# Solanum lycopersicum TBG5 – Beta-galactosidase

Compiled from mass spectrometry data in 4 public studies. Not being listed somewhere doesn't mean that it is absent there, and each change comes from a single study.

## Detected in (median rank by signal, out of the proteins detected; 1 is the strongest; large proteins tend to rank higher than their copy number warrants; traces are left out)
- xylem sap | #17 of 340 (1 study)
- xylem sap (Solanum lycopersicum with Fusarium oxysporum) | #21 of 360 (1 study)
- leaf | #440 of 2100 (1 study)
- stamen | #520 of 2100 (1 study)

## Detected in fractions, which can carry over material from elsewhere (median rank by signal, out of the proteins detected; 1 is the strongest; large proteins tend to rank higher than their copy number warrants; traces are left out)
- leaf, apoplast | #46 of 520 (1 study)

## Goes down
- xylem sap of susceptible C32 tomato plants; Fusarium oxysporum f.sp. lycopersici vs mock: 4.2-fold (n=4)